**Ovis aries Glyceraldehyde-3-phosphate dehydrogenase (GAPDH)**

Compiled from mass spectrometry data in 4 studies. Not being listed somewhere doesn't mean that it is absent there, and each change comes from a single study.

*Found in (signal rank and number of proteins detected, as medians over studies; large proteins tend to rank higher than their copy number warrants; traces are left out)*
lymphatic muscle cells	no. 9 of 770 (1 study)
liver	no. 19 of 3400 (1 study)
sperm	no. 250 of 580 (1 study)

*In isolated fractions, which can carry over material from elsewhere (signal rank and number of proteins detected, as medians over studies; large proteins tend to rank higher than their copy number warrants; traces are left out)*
amniotic epithelial cells, culture medium	no. 110 of 2400 (1 study)
amniotic epithelial cells, microvesicle-depleted culture medium	no. 120 of 2100 (1 study)